**FAM161B (Protein FAM161B), Homo sapiens [Q96MY7]**

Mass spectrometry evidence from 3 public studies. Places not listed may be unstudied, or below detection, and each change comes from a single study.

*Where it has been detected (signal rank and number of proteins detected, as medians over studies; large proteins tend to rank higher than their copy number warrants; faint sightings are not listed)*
* SW1990 cells: #3900 of 7000 (1 study)
* GP2d cells: #4200 of 6700 (1 study)
* AsPC-1 cells: #4700 of 6700 (1 study)

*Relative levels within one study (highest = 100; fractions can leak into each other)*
* MIA PaCa-2 cells 100, SW1990 cells 43, AsPC-1 cells 24, HPAC cells 19, down to PANC-1 cells 14

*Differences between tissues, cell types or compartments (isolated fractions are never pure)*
* laser-microdissected epithelial cells from human fallopian tube lesions and high-grade serous carcinoma; FOXJ1-positive vs FOXJ1-negative epithelium: 1.7× higher (n=25)